murG (UDP-N-acetylglucosamine--N-acetylmuramyl-(pentapeptide) pyrophosphoryl-undecaprenol N-acetylglucosamine transferase), Clostridioides difficile

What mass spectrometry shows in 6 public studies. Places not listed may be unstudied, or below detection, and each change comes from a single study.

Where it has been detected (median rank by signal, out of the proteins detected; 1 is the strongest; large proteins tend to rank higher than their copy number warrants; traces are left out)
• cultured cells [rank 600 of 1600 (3 studies, 570 to 830)]
• cultured cells (Clostridioides difficile with Agathobacter rectalis) [rank 700 of 1700 (1 study)]
• spores [rank 620 of 1100 (1 study)]

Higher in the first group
• spores vs vegetative cells, in spores of Clostridioides difficile 630 vs vegetative cells of Clostridioides difficile 630 grown in culture: 14× (n=3)

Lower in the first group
• co-culture with Bifidobacterium longum (separated by transwell membrane, 10 h) vs monoculture, in Clostridioides difficile ATCC 9689 cells grown in RCM medium in a transwell bottom chamber: 4× (n=4)